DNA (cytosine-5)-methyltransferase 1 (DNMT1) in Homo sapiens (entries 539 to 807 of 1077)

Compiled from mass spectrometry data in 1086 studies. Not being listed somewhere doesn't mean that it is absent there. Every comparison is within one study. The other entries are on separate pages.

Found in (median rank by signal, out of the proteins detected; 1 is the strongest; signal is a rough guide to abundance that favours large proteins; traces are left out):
HGEK-16 gingival keratinocytes — rank 2100 of 3100 (1 study)
synovial membrane — rank 3200 of 7000 (1 study)
aortic smooth muscle cells — rank 2800 of 5300 (1 study)
placental villi (Homo sapiens with Zika virus) — rank 2200 of 3200 (1 study)
KURAMOCHI cells — rank 2800 of 5100 (1 study)
UPMM3 cells — rank 2300 of 3200 (1 study)
MUTZ-3 cells — rank 2600 of 4200 (1 study)
RCC4 cells — rank 3200 of 6300 (1 study)
HepAD38 cells — rank 2700 of 4400 (1 study)
patient-derived glioblastoma cells — rank 2600 of 4100 (1 study)
AGS cells — rank 3000 of 5300 (3 studies, 2600 to 3300)
skin — rank 2800 of 4700 (1 study)
iPSC-derived dopaminergic neurons — rank 3900 of 8800 (1 study)
lung microvascular endothelial cells — rank 2800 of 4600 (1 study)
iPSC-derived retinal pigment epithelium — rank 3600 of 7600 (1 study)
DKFZ-BT66 cells — rank 3100 of 5700 (1 study)
kidney endothelial cells — rank 3800 of 8500 (1 study)
iPSC-derived astrocytes — rank 3300 of 6100 (2 studies, 2200 to 4400)
brain — rank 3400 of 6300 (1 study)
lung tumor — rank 3300 of 5800 (2 studies, 3000 to 3500)
pancreatic neuroendocrine neoplasm — rank 3600 of 7000 (1 study)
stem cell-derived islets — rank 3000 of 4700 (1 study)
ovarian carcinoma — rank 2900 of 4400 (1 study)
HCC1937 cells — rank 2800 of 4100 (1 study)
colon — rank 3000 of 4400 (3 studies, 2400 to 3900)
lung endothelial cells — rank 4200 of 8500 (1 study)
jejunal enterocytes — rank 3600 of 6200 (1 study)
transplanted colon organoids — rank 3200 of 4700 (1 study)
iPSC-derived cardioids — rank 3100 of 4600 (1 study)
dermal fibroblasts — rank 3700 of 6200 (4 studies, 1000 to 4000)
liver — rank 3300 of 4900 (3 studies, 1900 to 4700)
iPSC-derived endothelial cells — rank 4000 of 6700 (1 study)
microglia — rank 4200 of 7200 (1 study)
synovial fibroblasts — rank 3800 of 6000 (1 study)
colon goblet cells — rank 4100 of 6800 (1 study)
differentiated neural progenitor cells — rank 3800 of 5900 (1 study)
pancreatic islets — rank 3800 of 5800 (2 studies, 3200 to 4400)
pancreatic tumor — rank 4600 of 8200 (2 studies, 4200 to 5000)
lung adenocarcinoma cells — rank 4200 of 7100 (2 studies, 3800 to 4700)
cardiac organoids — rank 4100 of 6600 (1 study)
liver metastasis — rank 4300 of 7000 (1 study)
liver endothelial cells — rank 4800 of 8400 (1 study)
cardiac endothelial cells — rank 4800 of 8400 (1 study)
NCI-H292 cells — rank 4100 of 6000 (1 study)
skin tumor — rank 4300 of 6500 (1 study)
jejunal mucosa — rank 4300 of 6400 (1 study)
proximal tubular epithelial cells — rank 4400 of 6400 (1 study)
prefrontal cortex — rank 5400 of 8500 (1 study)
blood outgrowth endothelial cells — rank 5500 of 8300 (1 study)

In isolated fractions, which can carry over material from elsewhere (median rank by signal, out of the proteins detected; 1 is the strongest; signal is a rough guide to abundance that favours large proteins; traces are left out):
fibroblasts, nucleus (Homo sapiens with Murine respirovirus) — rank 95 of 6600 (1 study)
fibroblasts, nucleus — rank 97 of 6600 (1 study)
Huh7 cells, nucleus — rank 86 of 4200 (1 study)
KBM-7 cells, chromatin — rank 86 of 3200 (1 study)
HAP1 cells, nucleus — rank 84 of 2400 (1 study)
HEK293T cells, gel filtration complex fractions — rank 70 of 1500 (1 study)
K562 cells, NP-40-soluble fraction — rank 190 of 5400 (1 study)
HEK293 cells, chromatin — rank 190 of 4500 (1 study)
H1975 cells, culture medium — rank 120 of 1200 (1 study)
REH cells, nucleus — rank 140 of 1400 (1 study)
SU-DHL-5 cells, chromatin — rank 280 of 3400 (1 study)
MDA-MB-468 cells, culture medium — rank 240 of 2400 (1 study)
colorectal cancer cell lines, culture medium — rank 320 of 4100 (1 study)
pancreatic cancer cell lines, culture medium — rank 350 of 4100 (1 study)
BEAS-2B cells, nucleus — rank 340 of 3600 (1 study)
MDA-MB-231 cells, sheddome supernatant — rank 280 of 2100 (1 study)
lung cancer cell lines, culture medium — rank 410 of 4100 (1 study)
HBEC34-KT cells, culture medium — rank 460 of 5000 (1 study)
U2OS cells, nucleus — rank 370 of 3100 (1 study)
Jurkat cells, nucleus — rank 310 of 1900 (1 study)
RPE1 cells, chromatin — rank 500 of 4600 (1 study)
HEK293 cells, soluble fraction — rank 480 of 4300 (1 study)
cancer-associated fibroblasts, culture medium — rank 470 of 4100 (1 study)
MCF-7 cells, extracellular vesicles — rank 400 of 2300 (2 studies, 240 to 560)
HEK293 cells, Sarkosyl-soluble fraction — rank 490 of 3300 (1 study)
HL-60 cells, nucleus — rank 360 of 1900 (1 study)
glioblastoma cells, mitochondria-associated membranes — rank 740 of 7500 (1 study)
Huh7 cells, cytoplasm — rank 660 of 5700 (1 study)
HCT116 cells, nucleus — rank 520 of 3500 (3 studies, 400 to 600)
HEK293 cells, nucleoplasm — rank 540 of 3700 (2 studies, 460 to 620)
fibroblasts, organelles — rank 730 of 6700 (1 study)
HEK293T cells, FUS droplets — rank 440 of 2400 (1 study)
LNCaP cells, extracellular vesicles — rank 560 of 3800 (1 study)
HCT116 cells, nucleoli — rank 280 of 970 (1 study)
KG-1a cells, SMA-resistant membranes — rank 470 of 2700 (1 study)
PC-3 cells, extracellular vesicles — rank 560 of 3600 (1 study)
U2OS cells, mitochondria — rank 440 of 2100 (1 study)
HEK293F cells, nucleus — rank 700 of 5100 (1 study)
HD-MB03 cells, nucleus — rank 450 of 2200 (1 study)
HNSCC cell lines, culture medium — rank 540 of 3000 (1 study)
MDA-MB-231 cells, culture medium — rank 530 of 2700 (1 study)
virions (Human betaherpesvirus 5 with Homo sapiens) — rank 450 of 1800 (1 study)
BLaER1 cells, chromatin — rank 770 of 4800 (1 study)
MDA-MB-231 cells, nucleus — rank 760 of 4600 (1 study)
HEK293T cells, microsomes — rank 900 of 6400 (1 study)
16HBE14o- cells, microvesicles — rank 720 of 3800 (1 study)
metastatic melanoma tissue, extracellular vesicles — rank 930 of 6000 (1 study)
fibroblasts, organelles (Homo sapiens with Murine respirovirus) — rank 980 of 6700 (1 study)
Jurkat cells, extracellular vesicles — rank 840 of 4100 (2 studies, 440 to 1200)
BEL-1 cells, cell surface — rank 630 of 2300 (1 study)
kidney organoids, cellular fraction — rank 890 of 4100 (1 study)
RS4;11 cells, cell surface — rank 730 of 2600 (1 study)
MM.1S cells, cell surface — rank 830 of 2900 (1 study)
iPSC-derived cardiac fibroblast matrix, decellularized extracellular matrix — rank 1200 of 5700 (1 study)
IMR-90 cells, insoluble fraction — rank 1400 of 7300 (1 study)
H1299 cells, nuclear inclusions — rank 960 of 3300 (1 study)
neuroblastoma xenograft, plasma membrane — rank 1100 of 4400 (1 study)
fibroblasts, cytosol — rank 1300 of 6100 (1 study)
foreskin fibroblasts, cytoplasm — rank 1400 of 5900 (1 study)
16HBE14o- cells, microvesicles (Homo sapiens with Mycobacteroides abscessus) — rank 1200 of 4500 (1 study)
HEK293 cells, mitochondria — rank 1200 of 4200 (1 study)
HEK293F cells, cytoplasm — rank 1600 of 5700 (1 study)
LS1034 cells, culture medium — rank 1600 of 5700 (1 study)
naive pluripotent stem cells, chromatin — rank 1700 of 5600 (1 study)

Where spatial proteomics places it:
nucleus — NCI-H1568 cells, NCI-H1975 cells, NCI-H2009 cells, NCI-H727 cells, HEK293 cells, HCT116 cells
chromatin — U2OS cells, CFBE41o- cells, A549 cells
nucleosol — HCC827 cells, MCF7 cells, NCI-H322 cells

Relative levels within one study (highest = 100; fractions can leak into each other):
embryoid bodies 100, induced pluripotent stem cells 90, foreskin fibroblasts 47
UT-7 cells 100, NB4 cells 83, KG-1a cells 66, HEL92.1.7 cells 58, down to ME-1 cells 22
RPMI-7951 cells 100, SH-4 cells 88, SK-MEL-1 cells 80, A375 cells 56, down to G-361 cells 39
KYSE-270 cells 100, SU.86.86 cells 28, COR-L24 cells 26, TT cells 20
2102Ep cells 100, embryonic stem cells 62
induced pluripotent stem cells 100, HUVEC 18, iPSC-derived endothelial cells 10
PH5CH hepatocytes 100, Hep3B cells 55, HLF cells 55, HLE cells 44, down to SNU-182 cells 12
NCI-H1975 cells 100, SK-MEL-147 cells 94, LPS141 cells 93, A431 cells 78, down to MCF7 cells 42
MIA PaCa-2 cells 100, SW1990 cells 95, PANC-1 cells 82, Panc 10.05 cells 81, down to AsPC-1 cells 46
A549 cells 100, HEK293 cells 80, K562 cells 79, MCF7 cells 70, down to HepG2 cells 15
PH5CM-LTb1 cells 100, PH5CH-LTm cells 96, PH5CH cells 66, Hep3B cells 37, down to SNU-182 cells 8
GIN8 cells 100, GIN31 cells 60, GIN28 cells 53, astrocytes 34
JHOC-5 cells 100, OVSAHO cells 79, ES-2 cells 77, A2780 cells 75, down to KURAMOCHI cells 27
fractions of neural stem cells: nucleus 100, whole 21, cytosol 6
MOLM-16 cells 100, NOMO-1 cells 25, K562 cells 18
MDA-MB-231 cells 100, BT-549 cells 56, MCF10A cells 27
fractions of HEK293T cells: whole 100, microsomes 63, REEP5-positive ER membrane vesicles 55
fractions of MDA-MB-231 cells: small extracellular vesicles 100, blebbisomes 33, large extracellular vesicles 32, motile vesicles 26

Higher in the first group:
human ASC/TERT1 adipose-derived mesenchymal stem cells carrying an empty vector | osteogenic induction for 14 days vs growth medium (day 0), mock control cells | 1.6-fold (n=3)
primary human brain astrocytes cultured from healthy cortical tissue | HIV-1 and SARS-CoV-2 co-infection vs mock | 1.4-fold (n=3)
primary B cells isolated from human peripheral blood and cultured | EBV infection (2 days) vs uninfected | 1.9-fold (n=3)
primary B cells isolated from human peripheral blood and cultured | EBV infection (4 days) vs uninfected | 3.3-fold (n=3)
primary B cells isolated from human peripheral blood and cultured | EBV infection (7 days) vs uninfected | 2.6-fold (n=3)
primary B cells isolated from human peripheral blood and cultured | EBV infection (14 days) vs uninfected | 2-fold (n=3)
primary B cells isolated from human peripheral blood and cultured | EBV infection (28 days) vs uninfected | 2.4-fold (n=3)
surgically resected breast tissue from patients with triple-negative breast cancer | triple-negative breast tumor vs matched adjacent non-tumor tissue | 1.5-fold (n=9)
human BT-549 breast cancer cells vs human MCF-10A breast epithelial cells | BT-549 triple-negative breast cancer cells vs non-tumorigenic MCF-10A cells | 2.1-fold (n=9)
extracellular vesicles isolated from the interstitium of human colon tissue | colon tumour vs non-tumour mucosa | 4.2-fold (n=10)
colon tissue from colorectal cancer patients | colorectal cancer tumor vs adjacent normal tissue | 2.7-fold (n=45)
human HFF-1 foreskin fibroblasts | HCMV infection (72 h) vs mock, in wild-type cells | 2.1-fold (n=4)
human HFF-1 foreskin fibroblasts | HCMV infection (72 h) vs mock, in ZAP knockout cells | 1.9-fold (n=4)
human hTERT-RPE-1 cells synchronised with palbociclib | 15 h (M/early G1) vs 0 h after release from palbociclib arrest | 1.3-fold (n=2)
laser-microdissected inner epidermis (excluding stratum corneum) of human skin biopsies | lesional psoriasis skin vs healthy control skin | 1.5-fold (n=8)
human K029A melanoma cells | chronic BRAF-inhibitor resistant vs parental, both DMSO-treated | 1.6-fold (n=3)
human K029A melanoma cells | pitavastatin plus GGPP vs pitavastatin alone, in BRAF-inhibitor resistant cells | 1.3-fold (n=3)
human KGN granulosa tumor cells | PUM2 siRNA vs non-targeting siRNA | 2.1-fold (n=3)
formalin-fixed paraffin-embedded liver tissue from patients with hepatocellular carcinoma | lymphocyte-rich hepatocellular carcinoma vs adjacent normal tissue | quantified only in lymphocyte-rich HCC (n=13)
lung tissue of non-small cell lung cancer patients | lung tumor vs normal tumor-adjacent tissue | 1.5-fold (n=25)
early-stage non-small cell lung cancer tumours | large cell carcinoma vs adenocarcinoma | 1.3-fold (n=22)
early-stage non-small cell lung cancer tumours | large cell neuroendocrine carcinoma vs adenocarcinoma | 2.1-fold (n=10)
laser-microdissected cells from FFPE lymph node tissue of a patient with composite lymphoma | classical Hodgkin lymphoma cells vs germinal centre B cells | 2.4-fold (n=4, technical repeats)
laser-microdissected cells from FFPE lymph node tissue of a patient with composite lymphoma | classical Hodgkin lymphoma cells vs small lymphocytic lymphoma cells | 2.3-fold (n=4, technical repeats)
human MCF-7 breast cancer cells FACS-sorted from 3D spheroids | co-culture with neural progenitor cells vs spheroids alone | 1.4-fold (n=4)
human MDA-MB-231 breast cancer cells | NEDD4 siRNA knockdown vs control siRNA | 1.4-fold (n=3)
human MDA-MB-231 breast cancer cells | actinomycin D (18 h) vs untreated | 1.5-fold (n=5)
human MDA-MB-231 breast cancer cells vs human MCF-10A breast epithelial cells | MDA-MB-231 triple-negative breast cancer cells vs non-tumorigenic MCF-10A cells | 3.7-fold (n=9)
mitochondria isolated from COX4I1-knockout human MOLM-13 leukemia cells | wild-type COX4I1 cDNA vs empty vector | 1.5-fold (n=3)
human oocytes | in vivo matured MII vs germinal vesicle stage | 8-fold (n=12)
laser-microdissected cells from formalin-fixed prostate tissue of a patient with signet ring cell carcinoma | signet ring carcinoma cells vs non-cancerous epithelial cells | 3.3-fold (n=3)
human induced pluripotent stem cell-derived retinal pigment epithelium monolayers | 12 h after enzymatic dissociation vs undissociated monolayer | 1.8-fold (n=3)
human induced pluripotent stem cell-derived retinal pigment epithelium monolayers | 48 h after enzymatic dissociation vs undissociated monolayer | 2-fold (n=3)
human RPE1 cells arrested in G1 with palbociclib | palbociclib alone (enlarged) vs palbociclib plus Torin1 for 6 days | 1.5-fold (n=3)
formalin-fixed paraffin-embedded testis biopsies from men with azoospermia | Sertoli cell only syndrome vs obstructive azoospermia with normal spermatogenesis | 3.8-fold (n=9)
human TIG-3 diploid fibroblast lines | hTERT and SV40 large/small T immortalization vs parental cells | 1.6-fold (n=4)
tissue-engineered human veins | reconditioning with whole blood vs decellularized | 1.7-fold (n=15)

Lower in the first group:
human 1BR3-hTERT immortalized fibroblasts | 6 Gy irradiation (48 h) vs untreated, in PBRM1 knockout cells | 3.9-fold (n=2)
human 22Rv1 prostate cancer cells | PeS-9 (4 µM, 48 h) vs DMSO vehicle | 1.9-fold (n=3)
human A375 melanoma cells | tunicamycin vs untreated, in parental cells | 7.2-fold (n=3, technical repeats)
human A375 melanoma cells | 6-thioguanine vs untreated, in parental cells | quantified only in parental untreated (n=3, technical repeats)
human A375 melanoma cells | vemurafenib (24 h) vs untreated | 1.7-fold (n=3)
human A375 melanoma cells | riboflavin-deficient vs 1 µM riboflavin medium, 144 h | 1.7-fold (n=5)
human A431 epidermoid carcinoma cells | gefitinib (48 h) vs untreated, both with control siRNA | 1.4-fold (n=3)
human A549 cells | NS1 G184R vs NS1 G184 virus (F103/M106 background) | 1.7-fold (n=6)
human A549 lung adenocarcinoma cells pre-treated with interferon alpha | RTCB knockout vs non-targeting control, both pre-treated with interferon alpha | 1.6-fold (n=4)
human A549 lung adenocarcinoma cells | bleomycin (60 ug/mL, 72 h) vs DMSO control | 3.3-fold (n=5)
human A549 lung adenocarcinoma cells | dexamethasone (1 µM, 48 h) vs untreated | 2-fold (n=4)
human A549 cells | influenza A virus infection (18 h) vs mock | 1.5-fold (n=3)
human A549 lung carcinoma cells | cisplatin vs dimethylformamide vehicle | 2-fold (n=5)
human A549-ACE2 cells | tubercidin vs DMSO, SARS-CoV infected | 1.9-fold (n=4)
human A549-ACE2 cells | tubercidin vs DMSO, SARS-CoV-2 infected | 2-fold (n=4)
human A673 Ewing sarcoma cells with doxycycline-inducible EWSR1-FLI1 shRNA | doxycycline-induced EWSR1-FLI1 knockdown vs untreated | 1.8-fold (n=3)
differentiated polarized monolayers of human ARPE-19 cells | LPS (24 h) vs untreated | 1.3-fold (n=3)
human BE(2)-C MYCN-amplified neuroblastoma cells | MitoQ vs untreated | 1.6-fold (n=3)
chromatin fraction of human BLaER1 cells | ML-792 (SUMOi) vs DMSO, 24 h after induction | 1.5-fold (n=3)
human BxPC-3 pancreatic ductal adenocarcinoma cells | RS-35d (20 µM, 24 h) vs DMSO vehicle | 2.3-fold (n=3)
human CD4+ T cells infected in vitro with wild-type HIV-1 | tazemetostat vs DMSO, wild-type HIV-1 infection | 1.6-fold (n=6)
human cerebral organoids derived from stem cells | day 43 vs day 0 of differentiation | 1.4-fold (n=4)
human cerebral organoids derived from stem cells | day 70 vs day 0 of differentiation | 1.8-fold (n=4)
human cerebral organoids derived from stem cells | day 120 vs day 0 of differentiation | 1.9-fold (n=4)
differentiated epithelial cells of human colon organoids grown in vitro vs stem cells of human colon organoids grown in vitro | differentiated cells vs stem cells | 2.2-fold (n=3)
primary human coronary artery endothelial cells cultured for 7 days | 1% O2 vs 20% O2 for 7 days | quantified only in 20% O2 (n=5)
10-week cortical organoids differentiated from human induced pluripotent stem cells vs human induced pluripotent stem cells (UCLiOO017-A-1 line) | cortical organoids (IDMA medium) vs undifferentiated iPSCs | 11-fold (n=3)
10-week cortical organoids differentiated from human induced pluripotent stem cells vs human induced pluripotent stem cells (UCLiOO017-A-1 line) | cortical organoids (BrainPhys medium) vs undifferentiated iPSCs | 15-fold (n=3)
cultured human cells | covalent PIN1 inhibitor CL41 vs DMSO | 1.4-fold (n=2)
cultured human cells (FamB set) | Torin vs DMSO | 1.3-fold (n=4)
normal human dermal fibroblasts cultured in vitro | conversion into adipocyte-like cells vs non-converted fibroblasts | quantified only in Fibroblasts (n=6)
human neural stem cells differentiated in culture for 14 days vs human neural stem cells in culture | 14 days of differentiation (PBS) vs undifferentiated | 1.5-fold (n=3)
human neocortex-derived neuroepithelial stem cell cultures | 30 days of differentiation vs undifferentiated stem cells | 3.4-fold (n=3)
human neocortex-derived neuroepithelial stem cell cultures | 60 days of differentiation vs undifferentiated stem cells | 7.8-fold (n=3)
human neocortex-derived neuroepithelial stem cell cultures | 90 days of differentiation vs undifferentiated stem cells | 5-fold (n=3)
human neocortex-derived neuroepithelial stem cell cultures | 120 days of differentiation vs undifferentiated stem cells | 2.6-fold (n=2)
embryoid bodies differentiated from human H9 embryonic stem cells vs human H9 embryonic stem cells | embryoid body differentiation vs undifferentiated stem cells | 1.3-fold (n=3)
embryoid bodies differentiated from human HS980 embryonic stem cells vs human HS980 embryonic stem cells | embryoid body differentiation vs undifferentiated stem cells | 1.4-fold (n=3)
FACS-sorted erythroid cells from in vitro differentiation of human CD34+ hematopoietic stem and progenitor cells | orthochromatic stage vs polychromatophilic stage | 1.7-fold (n=4)
human EW-1 Ewing sarcoma cells with doxycycline-inducible EWSR1-FLI1 shRNA | doxycycline-induced EWSR1-FLI1 knockdown vs untreated | 1.8-fold (n=3)
human EW-22 Ewing sarcoma cells with doxycycline-inducible EWSR1-FLI1 shRNA | doxycycline-induced EWSR1-FLI1 knockdown vs untreated | 1.8-fold (n=3)
human EW-7 Ewing sarcoma cells with doxycycline-inducible EWSR1-FLI1 shRNA | doxycycline-induced EWSR1-FLI1 knockdown vs untreated | 2.2-fold (n=3)
human HCC827 lung adenocarcinoma cells | gefitinib-resistant HCC827/GR vs parental HCC827 | 3.8-fold (n=3)
human HCT116 colorectal cancer cells | miR-195-5p mimic vs negative control mimic | 1.5-fold (n=3)
human HCT116 colorectal cancer cells | miR-497-5p mimic vs negative control mimic | 1.7-fold (n=3)
human HCT116 cells with auxin-inducible degron-tagged UPF1 | auxin-induced UPF1 depletion (24 h) vs DMSO | 1.8-fold (n=4)
human HEK293 cells | MRPS27 knockout vs wild type | 1.8-fold (n=4)
human HEK293 cells | MRPS31 knockout vs wild type | 2.4-fold (n=4)
human HEK293 wild-type cells | hypoxia (1% O2, 1 week) vs normoxia (21% O2) | 1.8-fold (n=3)
human HEK293T cells | DMAC1 knockout vs wild type | 1.6-fold (n=3)
human HEK293T cells | cysteine-free medium vs complete medium (24 h) | 1.9-fold (n=4)
human HEK293T cells | MLN4924 vs DMSO in cysteine-free medium | 1.8-fold (n=4)
lysosomes purified from human HEK293T cells | LYSET knockout vs wild type | 2.3-fold (n=3)
CD34-positive hematopoietic stem cells from mobilized peripheral blood of healthy donors, expanded in vitro | 14 days on 2D polystyrene vs day 0 | 1.5-fold (n=4)
CD34-positive hematopoietic stem cells from mobilized peripheral blood of healthy donors, expanded in vitro | 14 days on 3D PDMS scaffolds vs day 0 | 1.8-fold (n=4)
human HFFF-TERT telomerase-immortalised foreskin fibroblasts | MVA infection (18 h) vs mock-infected | 1.3-fold (n=2)
human HFFF-TERT telomerase-immortalised foreskin fibroblasts | MVA infection with cytosine arabinoside (18 h) vs mock-infected | 1.7-fold (n=2)
human HL-60 acute myeloid leukemia cells | venetoclax-azacitidine resistant subline vs parental | 1.8-fold (n=4)
human HMC3 microglial cells | Torin2 (24 h) vs DMSO | 1.6-fold (n=3)
secreted proteins in serum-free conditioned medium of human HS-5 bone marrow stromal cells | LYN knockout vs wild type | quantified only in LYN WT (n=3)
human HT-1080 fibrosarcoma cells | miR-940 overexpression vs control pre-miR transfection | 2-fold (n=4)
human HT-1080 fibrosarcoma cells | RSL3 vs vehicle (DMSO) | 1.3-fold (n=3)
human HT29 colorectal cancer cells | PHD2 and GSTP1 double knockout vs control | 2.7-fold (n=3)
human hTERT RPE-1 retinal pigment epithelial cells | ionizing radiation-induced senescence vs proliferating cells | 11-fold (n=4)
human Huh7 hepatoma cells | 10 mM FAC with copper vs untreated | 1.5-fold (n=4)
human Huh7.5 hepatoma cells transduced with lentivirus | Zika virus infection vs mock, in empty-vector control cells | 2-fold (n=4)
human Huh7.5 hepatoma cells transduced with lentivirus | dengue virus 2 infection vs mock, in empty-vector control cells | 2-fold (n=5)
NP-40-insoluble fraction of human IMR90 lung fibroblasts | replicative senescent vs proliferative | 2.5-fold (n=4)
NP-40-insoluble fraction of human IMR90 lung fibroblasts | replicative senescent vs proliferative, both ATP-supplemented | 2.4-fold (n=4)
NP-40-soluble fraction of human IMR90 lung fibroblasts | replicative senescent vs proliferative | 2.1-fold (n=4)
NP-40-soluble fraction of human IMR90 lung fibroblasts | replicative senescent vs proliferative, both ATP-supplemented | 2.5-fold (n=4)
total lysate of human IMR90 lung fibroblasts | replicative senescent vs proliferative | 2.2-fold (n=4)
proliferative early-passage human IMR90 lung fibroblasts | Inflachromene (5 days) vs untreated | 5.1-fold (n=3)
proliferative early-passage human IMR90 lung fibroblasts | DMAG-17 (3 days) vs untreated | 2.6-fold (n=3)
proliferative early-passage human IMR90 lung fibroblasts | serum starvation (0.01% FBS, 1 day) vs complete medium | 4.5-fold (n=3)
proliferative early-passage human IMR90 lung fibroblasts | hydrogen peroxide (2 h, lysed 24 h later) vs untreated | 2.2-fold (n=3)
human IMR90 lung fibroblasts | replicative senescence vs proliferative cells | 1.9-fold (n=4)
human IMR90 lung fibroblasts | replicative senescence vs proliferative | 1.5-fold (n=4)
human IMR90 lung fibroblasts | replicative senescence vs proliferative, both treated with 8 uM Bortezomib for 4 h | 1.5-fold (n=4)
induced hepatocytes differentiated from human iPSCs in culture vs human induced pluripotent stem cells | induced hepatocytes vs iPSCs, both control | 5-fold (n=5)
human hiPSC-derived Ngn2-induced neurons vs human hiPSCs | Ngn2-induced neurons (18 days) vs hiPSCs | 3.9-fold (n=2)
H9 human embryonic stem cells differentiating into induced neurons by NGN2 induction | day 2 vs day 0 of neuronal differentiation | 1.5-fold (n=2)
H9 human embryonic stem cells differentiating into induced neurons by NGN2 induction | day 4 vs day 0 of neuronal differentiation | 2.7-fold (n=2)
H9 human embryonic stem cells differentiating into induced neurons by NGN2 induction | day 6 vs day 0 of neuronal differentiation | 2.6-fold (n=2)
H9 human embryonic stem cells differentiating into induced neurons by NGN2 induction | day 8 vs day 0 of neuronal differentiation | 3.2-fold (n=2); this study has 2 more such comparisons
human iPSC-derived NGN2-induced glial-free excitatory neurons (igNeurons) differentiated from iPSCs | 9 days of differentiation vs undifferentiated iPSCs | 11-fold (n=3)
human iPSC-derived NGN2-induced glial-free excitatory neurons (igNeurons) differentiated from iPSCs | day 40 neurons vs undifferentiated iPSCs | 14-fold (n=3)
human iPSC-derived cells carrying doxycycline-inducible NGN2, cultured feeder-free | day 7 of neuronal induction vs undifferentiated iPSCs | 5.2-fold (n=3)
human iPSC-derived cells carrying doxycycline-inducible NGN2, cultured feeder-free | day 14 of neuronal induction vs undifferentiated iPSCs | 3.3-fold (n=3)
human induced pluripotent stem cells 201B7 vs human dermal fibroblasts HDF1388 in culture | iPSC 201B7 vs parental dermal fibroblasts | 2.3-fold (n=3)
human iPSC-derived cardiomyocytes | day 60 vs day 5 of maturation, wild type | 6.8-fold (n=3)
human iPSC-derived cardiomyocytes | day 60 vs day 5 of maturation, cTnC D65A mutant | 5.8-fold (n=3)
human iPSC-derived endothelial cells vs human induced pluripotent stem cells | iPSC-derived endothelial cells (day 21) vs undifferentiated iPSCs | 8.2-fold (n=3)
human induced pluripotent stem cells differentiated into keratinocytes in culture | day 17 of differentiation vs day 0 | 3.1-fold (n=5)
human KOLF2.1J iPSCs differentiated into neurons in culture | day 7 of neuronal differentiation vs undifferentiated iPSCs | 4.7-fold (n=5)
human KOLF2.1J iPSCs differentiated into neurons in culture | day 10 of neuronal differentiation vs undifferentiated iPSCs | 6.1-fold (n=5)
human KOLF2.1J iPSCs differentiated into neurons in culture | day 14 of neuronal differentiation vs undifferentiated iPSCs | 8-fold (n=5)
human KOLF2.1J iPSCs differentiated into neurons in culture | day 21 of neuronal differentiation vs undifferentiated iPSCs | 7.1-fold (n=5)